== Saccharomyces cerevisiae ERG12 Mevalonate kinase ==

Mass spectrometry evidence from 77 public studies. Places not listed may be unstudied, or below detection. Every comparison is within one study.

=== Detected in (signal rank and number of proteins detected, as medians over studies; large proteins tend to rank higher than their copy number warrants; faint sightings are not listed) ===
  cultured cells: #1000 of 3200 (73 studies, middle half 850 to 1400)
  meiotic cells: #1200 of 2600 (1 study)
  colonies: #1400 of 2500 (1 study)

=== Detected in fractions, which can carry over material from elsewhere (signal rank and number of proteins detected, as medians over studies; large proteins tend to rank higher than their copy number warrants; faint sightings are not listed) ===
  cultured cells, cytosol: #610 of 2600 (1 study)
  cultured cells, soluble fraction: #700 of 2700 (2 studies, 630 to 770)

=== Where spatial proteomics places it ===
  cytosol: yeast cells

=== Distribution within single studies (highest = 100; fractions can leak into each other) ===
  fractions of cultured cells: cytosol 100, 3,000 g pellet 27, 1,000 g pellet 25, 6,000 g pellet 22, down to 78,000 g pellet 3

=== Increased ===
  12 °C vs 30 °C — Saccharomyces cerevisiae bioethanol strain Ethanol Red grown in anaerobic glucose-limited chemostats — 9.1-fold (n=3)
  Hsf1 depletion with Msn2/Msn4 deletion vs wild type, at 37 °C for 60 min — Saccharomyces cerevisiae cells — 2.2-fold (n=3)
  desiccated and rehydrated soluble fraction vs total lysate — clarified lysate of Saccharomyces cerevisiae BY4742 cells from log-phase culture — 2.2-fold (n=3)

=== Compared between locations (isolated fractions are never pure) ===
  pellet vs supernatant fraction, unstressed — high-speed sedimentation fractions of cross-linked lysate of Saccharomyces cerevisiae cells expressing Myc-tagged Tpk3 — 2.6-fold higher (n=3)